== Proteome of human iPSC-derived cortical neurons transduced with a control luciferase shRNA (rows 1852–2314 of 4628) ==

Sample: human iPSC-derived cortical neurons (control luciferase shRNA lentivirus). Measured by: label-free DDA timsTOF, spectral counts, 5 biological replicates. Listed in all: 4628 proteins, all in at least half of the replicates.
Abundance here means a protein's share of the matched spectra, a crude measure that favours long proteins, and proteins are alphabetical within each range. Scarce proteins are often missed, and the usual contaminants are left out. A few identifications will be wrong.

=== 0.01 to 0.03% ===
gene,protein name
ABCF3,ATP-binding cassette sub-family F member 3
ABI2,Abl interactor 2
ABLIM2,Actin-binding LIM protein 2
ACAD8,"Isobutyryl-CoA dehydrogenase, mitochondrial"
ACADM,"Medium-chain specific acyl-CoA dehydrogenase, mitochondrial"
ACIN1,Apoptotic chromatin condensation inducer in the nucleus
ACP1,Low molecular weight phosphotyrosine protein phosphatase
ADAP1,Arf-GAP with dual PH domain-containing protein 1
ADCY5,Adenylate cyclase type 5
ADGRB3,Adhesion G protein-coupled receptor B3
ADK,Adenosine kinase
ADSL,Adenylosuccinate lyase
AGPAT1,1-acyl-sn-glycerol-3-phosphate acyltransferase alpha
AK5,Adenylate kinase isoenzyme 5
AKAP8L,A-kinase anchor protein 8-like
AKT3,RAC-gamma serine/threonine-protein kinase
ANKIB1,Ankyrin repeat and IBR domain-containing protein 1
ANP32A,Acidic leucine-rich nuclear phosphoprotein 32 family member A
ARFGAP3,ADP-ribosylation factor GTPase-activating protein 3
ARHGAP36,Rho GTPase-activating protein 36
ARID1A,AT-rich interactive domain-containing protein 1A
ARL10,ADP-ribosylation factor-like protein 10
ARL2,ADP-ribosylation factor-like protein 2
ARL8A,ADP-ribosylation factor-like protein 8A
ARMT1,Damage-control phosphatase ARMT1
ARPC1B,Actin-related protein 2/3 complex subunit 1B
ATP1B2,Sodium/potassium-transporting ATPase subunit beta-2
ATP5PD,"ATP synthase peripheral stalk subunit d, mitochondrial"
ATXN2,Ataxin-2
ATXN2L,Ataxin-2-like protein
BAG5,BAG family molecular chaperone regulator 5
BCS1L,Mitochondrial chaperone BCS1
BLTP3B,Bridge-like lipid transfer protein family member 3B
BPNT2,"Golgi-resident adenosine 3',5'-bisphosphate 3'-phosphatase"
BRSK2,Serine/threonine-protein kinase BRSK2
BTBD8,BTB/POZ domain-containing protein 8
CACNA1E,Voltage-dependent R-type calcium channel subunit alpha-1E
CACNB1,Voltage-dependent L-type calcium channel subunit beta-1
CADM4,Cell adhesion molecule 4
CALD1,Caldesmon
CARM1,Histone-arginine methyltransferase CARM1
CARMIL3,"Capping protein, Arp2/3 and myosin-I linker protein 3"
CEP41,Centrosomal protein of 41 kDa
CFB,Complement factor B
CHAMP1,Chromosome alignment-maintaining phosphoprotein 1
CHERP,Calcium homeostasis endoplasmic reticulum protein
CHID1,Chitinase domain-containing protein 1
CHMP4B,Charged multivesicular body protein 4b
CHN1,N-chimaerin
CHTOP,Chromatin target of PRMT1 protein
CISD2,CDGSH iron-sulfur domain-containing protein 2
CIT,Citron Rho-interacting kinase
CLCN3,H(+)/Cl(-) exchange transporter 3
CLSTN3,Calsyntenin-3
CLUH,Clustered mitochondria protein homolog
CMIP,C-Maf-inducing protein
CNOT3,CCR4-NOT transcription complex subunit 3
CNPY2,Protein canopy homolog 2
CNPY3,Protein canopy homolog 3
CNRIP1,CB1 cannabinoid receptor-interacting protein 1
CNTNAP4,Contactin-associated protein-like 4
COG1,Conserved oligomeric Golgi complex subunit 1
COLGALT1,Procollagen galactosyltransferase 1
COPS4,COP9 signalosome complex subunit 4
COPS7B,COP9 signalosome complex subunit 7b
CORO2B,Coronin-2B
CORO7,Coronin-7
COX4I1,"Cytochrome c oxidase subunit 4 isoform 1, mitochondrial"
CPNE2,Copine-2
CPNE4,Copine-4
CPNE7,Copine-7
CPSF7,Cleavage and polyadenylation specificity factor subunit 7
CRK,Adapter molecule crk
CRKL,Crk-like protein
CTBP1,C-terminal-binding protein 1
CTIF,CBP80/20-dependent translation initiation factor
CTNNBL1,Beta-catenin-like protein 1
CTSB,Cathepsin B
CTTNBP2NL,CTTNBP2 N-terminal-like protein
CYFIP1,Cytoplasmic FMR1-interacting protein 1
DAB2IP,Disabled homolog 2-interacting protein
DDHD2,Triacylglycerol hydrolase DDHD2
DDX19A,ATP-dependent RNA helicase DDX19A
DDX42,ATP-dependent RNA helicase DDX42
DECR1,"2,4-dienoyl-CoA reductase [(3E)-enoyl-CoA-producing], mitochondrial"
DEK,Protein DEK
DENND10,DENN domain-containing protein 10
DENR,Density-regulated protein
DHTKD1,2-oxoadipate dehydrogenase complex component E1
DIRAS2,GTP-binding protein Di-Ras2
DMAP1,DNA methyltransferase 1-associated protein 1
DMD,Dystrophin
DNAJB6,DnaJ homolog subfamily B member 6
DNAJC11,DnaJ homolog subfamily C member 11
DPM1,Dolichol-phosphate mannosyltransferase subunit 1
EEF1B2,Elongation factor 1-beta
EFHD2,EF-hand domain-containing protein D2
EIF2AK2,"Interferon-induced, double-stranded RNA-activated protein kinase"
EIF2B2,Translation initiation factor eIF2B subunit beta
EIF3D,Eukaryotic translation initiation factor 3 subunit D
EIF3G,Eukaryotic translation initiation factor 3 subunit G
EIF3H,Eukaryotic translation initiation factor 3 subunit H
EIF3J,Eukaryotic translation initiation factor 3 subunit J
EIF3M,Eukaryotic translation initiation factor 3 subunit M
EIF4H,Eukaryotic translation initiation factor 4H
EIF6,Eukaryotic translation initiation factor 6
ELMOD2,ELMO domain-containing protein 2
ELOB,Elongin-B
ELP1,Elongator complex protein 1
EPS15L1,Epidermal growth factor receptor substrate 15-like 1
ERC2,ERC protein 2
EZR,Ezrin
FAF1,FAS-associated factor 1
FBXO41,F-box only protein 41
FBXW9,F-box/WD repeat-containing protein 9
FECH,"Ferrochelatase, mitochondrial"
FLOT2,Flotillin-2
FN3K,Fructosamine-3-kinase
FNBP1,Formin-binding protein 1
FNDC3A,Fibronectin type-III domain-containing protein 3A
FRY,Protein furry homolog
FXR2,RNA-binding protein FXR2
G3BP1,Ras GTPase-activating protein-binding protein 1
GABBR1,Gamma-aminobutyric acid type B receptor subunit 1
GALE,UDP-glucose 4-epimerase
GBF1,Golgi-specific brefeldin A-resistance guanine nucleotide exchange factor 1
GET4,Golgi to ER traffic protein 4 homolog
GIPC1,PDZ domain-containing protein GIPC1
GLRX3,Glutaredoxin-3
GLYR1,Cytokine-like nuclear factor N-PAC
GMFB,Glia maturation factor beta
GNB5,Guanine nucleotide-binding protein subunit beta-5
GNPDA1,Glucosamine-6-phosphate deaminase 1
GOPC,Golgi-associated PDZ and coiled-coil motif-containing protein
GPAA1,GPI-anchor transamidase component GPAA1
GPRASP2,G-protein coupled receptor-associated sorting protein 2
GPX1,Glutathione peroxidase 1
GRB2,Growth factor receptor-bound protein 2
GRID2,"Glutamate receptor ionotropic, delta-2"
GRSF1,G-rich sequence factor 1
GSPT1,Eukaryotic peptide chain release factor GTP-binding subunit ERF3A
GSTO1,Glutathione S-transferase omega-1
HARS2,"Histidine--tRNA ligase, mitochondrial"
HEXA,Beta-hexosaminidase subunit alpha
HID1,Protein HID1
HMGA1,High mobility group protein HMG-I/HMG-Y
HMOX2,Heme oxygenase 2
HNRNPAB,Heterogeneous nuclear ribonucleoprotein A/B
HNRNPF,Heterogeneous nuclear ribonucleoprotein F
HS2ST1,Heparan sulfate 2-O-sulfotransferase 1
IGSF8,Immunoglobulin superfamily member 8
ILVBL,2-hydroxyacyl-CoA lyase 2
INPP5A,Inositol polyphosphate-5-phosphatase A
ITFG1,T-cell immunomodulatory protein
ITM2C,Integral membrane protein 2C
JMJD6,Bifunctional arginine demethylase and lysyl-hydroxylase JMJD6
KBTBD6,Kelch repeat and BTB domain-containing protein 6
KCND2,A-type voltage-gated potassium channel KCND2
KDM1A,Lysine-specific histone demethylase 1A
KIAA0513,Uncharacterized protein KIAA0513
KIFBP,KIF-binding protein
KLC4,Kinesin light chain 4
KLHL22,Kelch-like protein 22
KPNA3,Importin subunit alpha-4
KRAS,GTPase KRas
KRT8,"Keratin, type II cytoskeletal 8"
L2HGDH,"L-2-hydroxyglutarate dehydrogenase, mitochondrial"
LAMA1,Laminin subunit alpha-1
LAMP1,Lysosome-associated membrane glycoprotein 1
LAMP2,Lysosome-associated membrane glycoprotein 2
LEMD2,LEM domain-containing protein 2
LIMCH1,LIM and calponin homology domains-containing protein 1
LIN28B,Protein lin-28 homolog B
LIN7A,Protein lin-7 homolog A
LSM14A,Protein LSM14 homolog A
LSM2,U6 snRNA-associated Sm-like protein LSm2
M6PR,Cation-dependent mannose-6-phosphate receptor
MAGOHB,Protein mago nashi homolog 2
MAP1LC3B2,Microtubule-associated protein 1 light chain 3 beta 2
MAPK8,Mitogen-activated protein kinase 8
MAPRE3,Microtubule-associated protein RP/EB family member 3
MAT2B,Methionine adenosyltransferase 2 subunit beta
MBOAT7,Membrane-bound acylglycerophosphatidylinositol O-acyltransferase MBOAT7
MCCC1,"Methylcrotonoyl-CoA carboxylase subunit alpha, mitochondrial"
MDGA1,MAM domain-containing glycosylphosphatidylinositol anchor protein 1
MFGE8,Lactadherin
MGRN1,E3 ubiquitin-protein ligase MGRN1
MICALL1,MICAL-like protein 1
MMAB,Corrinoid adenosyltransferase MMAB
MPZL1,Myelin protein zero-like protein 1
MRPL1,Large ribosomal subunit protein uL1m
MRPL21,Large ribosomal subunit protein bL21m
MRPL44,Large ribosomal subunit protein mL44
MRPS18B,Small ribosomal subunit protein mS40
MSH2,DNA mismatch repair protein Msh2
MTCH1,Mitochondrial carrier homolog 1
MTHFD1L,"Monofunctional C1-tetrahydrofolate synthase, mitochondrial"
MTMR9,Myotubularin-related protein 9
MTREX,Exosome RNA helicase MTR4
NCK1,SH2/SH3 adapter protein NCK1
NDUFB6,NADH dehydrogenase [ubiquinone] 1 beta subcomplex subunit 6
NDUFS3,"NADH dehydrogenase [ubiquinone] iron-sulfur protein 3, mitochondrial"
NDUFS7,"NADH dehydrogenase [ubiquinone] iron-sulfur protein 7, mitochondrial"
NEMF,Ribosome quality control complex subunit NEMF
NOSIP,Nitric oxide synthase-interacting protein
NT5DC3,5'-nucleotidase domain-containing protein 3
NUDT14,Uridine diphosphate glucose pyrophosphatase NUDT14
NUP153,Nuclear pore complex protein Nup153
NUP210,Nuclear pore membrane glycoprotein 210
NUP98,Nuclear pore complex protein Nup98-Nup96
OS9,Protein OS-9
PABPC4,Polyadenylate-binding protein 4
PAK1,Serine/threonine-protein kinase PAK 1
PALM,Paralemmin-1
PCDH10,Protocadherin-10
PCDHA4,Protocadherin alpha-4
PCK2,"Phosphoenolpyruvate carboxykinase [GTP], mitochondrial"
PCYT2,Ethanolamine-phosphate cytidylyltransferase
PDP1,"[Pyruvate dehydrogenase [acetyl-transferring]]-phosphatase 1, mitochondrial"
PDXDC1,Pyridoxal-dependent decarboxylase domain-containing protein 1
PELO,Protein pelota homolog
PICK1,PRKCA-binding protein
PIGK,GPI-anchor transamidase
PIGS,GPI-anchor transamidase component PIGS
PIGT,GPI-anchor transamidase component PIGT
PIK3R1,Phosphatidylinositol 3-kinase regulatory subunit alpha
PKN1,Serine/threonine-protein kinase N1
PLCL1,Inactive phospholipase C-like protein 1
PLEKHA1,Pleckstrin homology domain-containing family A member 1
PLEKHA5,Pleckstrin homology domain-containing family A member 5
PLIN3,Perilipin-3
PLPBP,Pyridoxal phosphate homeostasis protein
PPM1H,Protein phosphatase 1H
PPOX,Protoporphyrinogen oxidase
PPP1R8,Nuclear inhibitor of protein phosphatase 1
PREB,Guanine nucleotide-exchange factor SEC12
PRPF31,U4/U6 small nuclear ribonucleoprotein Prp31
PRPSAP1,Phosphoribosyl pyrophosphate synthase-associated protein 1
PSMD5,26S proteasome non-ATPase regulatory subunit 5
PTCD3,Small ribosomal subunit protein mS39
PTK2,Focal adhesion kinase 1
PTPRJ,Receptor-type tyrosine-protein phosphatase eta
PTPRN,Receptor-type tyrosine-protein phosphatase-like N
PTS,6-pyruvoyl tetrahydrobiopterin synthase
PURA,Transcriptional activator protein Pur-alpha
RAB11FIP2,Rab11 family-interacting protein 2
RAB1B,Ras-related protein Rab-1B
RAB4B,Ras-related protein Rab-4B
RAB6C,Ras-related protein Rab-6C
RAB8B,Ras-related protein Rab-8B
RAD23B,UV excision repair protein RAD23 homolog B
RALY,RNA-binding protein Raly
RALYL,RNA-binding Raly-like protein
RBM39,RNA-binding protein 39
RBM8A,RNA-binding protein 8A
RBMX,"RNA-binding motif protein, X chromosome"
RCC1,Regulator of chromosome condensation
REEP2,Receptor expression-enhancing protein 2
RNH1,Ribonuclease inhibitor
RNPEP,Aminopeptidase B
ROBO2,Roundabout homolog 2
RPH3A,Rabphilin-3A
RPL10,Large ribosomal subunit protein uL16
RPL13A,Large ribosomal subunit protein uL13
RPL14,Large ribosomal subunit protein eL14
RPL22,Large ribosomal subunit protein eL22
RPL26L1,Ribosomal protein uL24-like
RPL30,Large ribosomal subunit protein eL30
RPL35,Large ribosomal subunit protein uL29
RPLP2,Large ribosomal subunit protein P2
RPS24,Small ribosomal subunit protein eS24
RPS25,Small ribosomal subunit protein eS25
RPS26,Small ribosomal subunit protein eS26
RPS5,Small ribosomal subunit protein uS7
RPS6KA3,Ribosomal protein S6 kinase alpha-3
RRBP1,Ribosome-binding protein 1
RUSF1,RUS family member 1
SARS2,"Serine--tRNA ligase, mitochondrial"
SCAMP5,Secretory carrier-associated membrane protein 5
SCP2,Sterol carrier protein 2
SCRN3,Secernin-3
SDHB,"Succinate dehydrogenase [ubiquinone] iron-sulfur subunit, mitochondrial"
SEC24A,Protein transport protein Sec24A
SEC61A1,Protein transport protein Sec61 subunit alpha isoform 1
SERINC1,Serine incorporator 1
SF1,Splicing factor 1
SH3GL3,Endophilin-A3
SHANK2,SH3 and multiple ankyrin repeat domains protein 2
SIRPA,Tyrosine-protein phosphatase non-receptor type substrate 1
SKIC8,Superkiller complex protein 8
SLC16A2,Monocarboxylate transporter 8
SLC1A4,Neutral amino acid transporter A
SLC25A46,Mitochondrial outer membrane protein SLC25A46
SLC30A9,"Proton-coupled zinc antiporter SLC30A9, mitochondrial"
SLC35F6,Solute carrier family 35 member F6
SLC39A10,Zinc transporter ZIP10
SLC39A7,Zinc transporter SLC39A7
SLC44A2,Choline transporter-like protein 2
SLTM,SAFB-like transcription modulator
SMCHD1,Structural maintenance of chromosomes flexible hinge domain-containing protein 1
SNX12,Sorting nexin-12
SNX9,Sorting nexin-9
SOD2,"Superoxide dismutase [Mn], mitochondrial"
SON,Protein SON
SORD,Sorbitol dehydrogenase
SPOCK2,Testican-2
SRM,Spermidine synthase
SRPRB,Signal recognition particle receptor subunit beta
SSR4,Translocon-associated protein subunit delta
STMN1,Stathmin
STOML2,"Stomatin-like protein 2, mitochondrial"
STT3B,Dolichyl-diphosphooligosaccharide--protein glycosyltransferase subunit STT3B
STX16,Syntaxin-16
STX4,Syntaxin-4
SUPT16H,FACT complex subunit SPT16
TAB1,TGF-beta-activated kinase 1 and MAP3K7-binding protein 1
TBC1D10B,TBC1 domain family member 10B
TBC1D17,TBC1 domain family member 17
TBC1D9B,TBC1 domain family member 9B
TCEA1,Transcription elongation factor A protein 1
TIMM50,Mitochondrial import inner membrane translocase subunit TIM50
TM7SF2,Delta(14)-sterol reductase TM7SF2
TMED4,Transmembrane emp24 domain-containing protein 4
TMED8,Protein TMED8
TMEM205,Transmembrane protein 205
TMEM63C,Osmosensitive cation channel TMEM63C
TMX1,Thioredoxin-related transmembrane protein 1
TMX4,Thioredoxin-related transmembrane protein 4
TOR1A,Torsin-1A
TPT1,Translationally-controlled tumor protein
TRHDE,Thyrotropin-releasing hormone-degrading ectoenzyme
TRIM46,Tripartite motif-containing protein 46
TSFM,"Elongation factor Ts, mitochondrial"
TWF1,Twinfilin-1
UBE2N,Ubiquitin-conjugating enzyme E2 N
UCHL5,Ubiquitin carboxyl-terminal hydrolase isozyme L5
UFD1,Ubiquitin recognition factor in ER-associated degradation protein 1
UNC13B,Protein unc-13 homolog B
USP32,Ubiquitin carboxyl-terminal hydrolase 32
VIPAS39,Spermatogenesis-defective protein 39 homolog
VPS13D,Intermembrane lipid transfer protein VPS13D
VPS4A,Vacuolar protein sorting-associated protein 4A
WASF3,Actin-binding protein WASF3
WASHC5,WASH complex subunit 5
WBP11,WW domain-binding protein 11
WDFY3,WD repeat and FYVE domain-containing protein 3
WDR77,Methylosome protein WDR77
YTHDF2,YTH domain-containing family protein 2
YTHDF3,YTH domain-containing family protein 3
ZFYVE1,Zinc finger FYVE domain-containing protein 1
ZMYND8,MYND-type zinc finger-containing chromatin reader ZMYND8

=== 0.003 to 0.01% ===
gene,description
ABL1,Tyrosine-protein kinase ABL1
AHCYL2,Adenosylhomocysteinase 3
AK3,"GTP:AMP phosphotransferase AK3, mitochondrial"
ANXA3,Annexin A3
APBB1,Amyloid beta precursor protein binding family B member 1
ARF5,ADP-ribosylation factor 5
ARHGEF18,Rho guanine nucleotide exchange factor 18
ATCAY,Caytaxin
ATG4B,Cysteine protease ATG4B
ATP5MF,"ATP synthase F(0) complex subunit f, mitochondrial"
ATPAF2,ATP synthase mitochondrial F1 complex assembly factor 2
CAMK1D,Calcium/calmodulin-dependent protein kinase type 1D
CBARP,Voltage-dependent calcium channel beta subunit-associated regulatory protein
CHMP7,Charged multivesicular body protein 7
CPEB2,Cytoplasmic polyadenylation element-binding protein 2
CPPED1,Serine/threonine-protein phosphatase CPPED1
CPSF1,Cleavage and polyadenylation specificity factor subunit 1
CTNNA1,Catenin alpha-1
DAG1,Dystroglycan 1
DKC1,H/ACA ribonucleoprotein complex subunit DKC1
DLGAP4,Disks large-associated protein 4
DNAJA3,"DnaJ homolog subfamily A member 3, mitochondrial"
DNPEP,Aspartyl aminopeptidase
DYNLT1,Dynein light chain Tctex-type 1
EIF2B3,Translation initiation factor eIF2B subunit gamma
EMC7,Endoplasmic reticulum membrane protein complex subunit 7
ETFB,Electron transfer flavoprotein subunit beta
EXOC6,Exocyst complex component 6
FAHD1,"Oxaloacetate tautomerase FAHD1, mitochondrial"
FKBP1A,Peptidyl-prolyl cis-trans isomerase FKBP1A
GAB2,GRB2-associated-binding protein 2
GORASP2,Golgi reassembly-stacking protein 2
GSTM2,Glutathione S-transferase Mu 2
HAX1,HCLS1-associated protein X-1
HMGB2,High mobility group protein B2
HOOK3,Protein Hook homolog 3
LTN1,E3 ubiquitin-protein ligase listerin
MANBA,Beta-mannosidase
MINDY3,Ubiquitin carboxyl-terminal hydrolase MINDY-3
MRPL28,Large ribosomal subunit protein bL28m
MRPL3,Large ribosomal subunit protein uL3m
MRPL45,Large ribosomal subunit protein mL45
MRPS27,Small ribosomal subunit protein mS27
MRPS35,Small ribosomal subunit protein mS35
MRPS9,Small ribosomal subunit protein uS9m
MTHFD2,"Bifunctional methylenetetrahydrofolate dehydrogenase/cyclohydrolase, mitochondrial"
N4BP1,NEDD4-binding protein 1
NAGA,Alpha-N-acetylgalactosaminidase
NAT14,Probable N-acetyltransferase 14
NCK2,Cytoplasmic protein NCK2
NCOA5,Nuclear receptor coactivator 5
NCOA7,Nuclear receptor coactivator 7
NTN1,Netrin-1
NUDT5,ADP-sugar pyrophosphatase
OSBPL2,Oxysterol-binding protein-related protein 2
PALM2AKAP2,PALM2-AKAP2 fusion protein
PCMT1,Protein-L-isoaspartate(D-aspartate) O-methyltransferase
PDE6D,"Retinal rod rhodopsin-sensitive cGMP 3',5'-cyclic phosphodiesterase subunit delta"
PGAM5,"Serine/threonine-protein phosphatase PGAM5, mitochondrial"
PHACTR1,Phosphatase and actin regulator 1
PHLDB1,Pleckstrin homology-like domain family B member 1
PIK3CA,"Phosphatidylinositol 4,5-bisphosphate 3-kinase catalytic subunit alpha isoform"
PLBD2,Putative phospholipase B-like 2
PNP,Purine nucleoside phosphorylase
POLDIP3,Polymerase delta-interacting protein 3
PPAT,Amidophosphoribosyltransferase
PPID,Peptidyl-prolyl cis-trans isomerase D
PPIL1,Peptidyl-prolyl cis-trans isomerase-like 1
PPIL3,Peptidyl-prolyl cis-trans isomerase-like 3
PRKAA2,5'-AMP-activated protein kinase catalytic subunit alpha-2
PRKCI,Protein kinase C iota type
PSD3,PH and SEC7 domain-containing protein 3
RAP2B,Ras-related protein Rap-2b
RBM12B,RNA-binding protein 12B
RBSN,Rabenosyn-5
RGS3,Regulator of G-protein signaling 3
RMDN3,Regulator of microtubule dynamics protein 3
RPL19,Large ribosomal subunit protein eL19
RPL23A,Large ribosomal subunit protein uL23
RPL24,Large ribosomal subunit protein eL24
RPL32,Large ribosomal subunit protein eL32
RPRD2,Regulation of nuclear pre-mRNA domain-containing protein 2
RPS27,Small ribosomal subunit protein eS27
RSF1,Remodeling and spacing factor 1
RTCA,RNA 3'-terminal phosphate cyclase
SCN3A,Sodium channel protein type 3 subunit alpha
SKIC2,Superkiller complex protein 2
SLC12A5,Solute carrier family 12 member 5
SMG8,Nonsense-mediated mRNA decay factor SMG8
SPRYD4,SPRY domain-containing protein 4
SRSF11,Serine/arginine-rich splicing factor 11
STK32C,Serine/threonine-protein kinase 32C
STX5,Syntaxin-5
SYNM,Synemin
SYNRG,Synergin gamma
SYT2,Synaptotagmin-2
TBCA,Tubulin-specific chaperone A
TBR1,T-box brain protein 1
TPD52L2,Tumor protein D54
TRAPPC9,Trafficking protein particle complex subunit 9
TTC7B,Tetratricopeptide repeat protein 7B
TTYH3,Protein tweety homolog 3
UBE2L3,Ubiquitin-conjugating enzyme E2 L3
UBE2V1,Ubiquitin-conjugating enzyme E2 variant 1
UBXN6,UBX domain-containing protein 6
UPF3B,Regulator of nonsense transcripts 3B
USP46,Ubiquitin carboxyl-terminal hydrolase 46
VPS4B,Vacuolar protein sorting-associated protein 4B
VTI1B,Vesicle transport through interaction with t-SNAREs homolog 1B
WIPI2,WD repeat domain phosphoinositide-interacting protein 2
ZC2HC1A,Zinc finger C2HC domain-containing protein 1A
ZC3HAV1,Zinc finger CCCH-type antiviral protein 1